# A0A5F4DGD5 (Ig-like domain-containing protein) in Canis lupus

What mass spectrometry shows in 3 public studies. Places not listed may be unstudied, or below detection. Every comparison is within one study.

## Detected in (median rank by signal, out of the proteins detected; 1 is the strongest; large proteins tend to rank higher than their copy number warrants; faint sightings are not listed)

cerebrospinal fluid; rank 230 of 1000 (1 study)

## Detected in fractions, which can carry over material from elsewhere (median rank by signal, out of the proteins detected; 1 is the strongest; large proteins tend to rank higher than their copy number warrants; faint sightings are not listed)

blood serum, depleted of abundant proteins; rank 110 of 370 (1 study)
cerebrospinal fluid, depleted of abundant proteins; rank 210 of 1100 (1 study)
cerebrospinal fluid, SEC fraction 4; rank 340 of 1100 (1 study)
cecum, mucus; rank 540 of 2700 (1 study)
proximal colon, mucus; rank 810 of 3200 (1 study)

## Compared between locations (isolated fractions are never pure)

SEC fraction 3 (EV-enriched) vs intact CSF, in pooled cerebrospinal fluid from dogs: 13-fold lower (n=3)